# Gallus gallus DMAP_binding domain-containing protein (DIP2C) [A0A1D5P2G8]

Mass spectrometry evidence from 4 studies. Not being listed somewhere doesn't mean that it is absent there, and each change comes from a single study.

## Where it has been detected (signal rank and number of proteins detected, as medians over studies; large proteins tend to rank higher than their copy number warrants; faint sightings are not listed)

* liver; no. 360 of 5300 (1 study)
* brain; no. 2000 of 6300 (1 study)

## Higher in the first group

* day 15 vs day 1 of chondrogenic culture — chondrogenic micromass cultures from chicken embryonic limb bud chondroprogenitor cells — 2.9× (n=3)
* day 6 vs day 1 of chondrogenic culture — chondrogenic micromass cultures from chicken embryonic limb bud chondroprogenitor cells — 2.8× (n=3)

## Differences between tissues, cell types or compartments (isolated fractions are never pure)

* migrasomes (collagen) vs cell body — Gallus gallus embryo cells — 1.4× higher (n=3)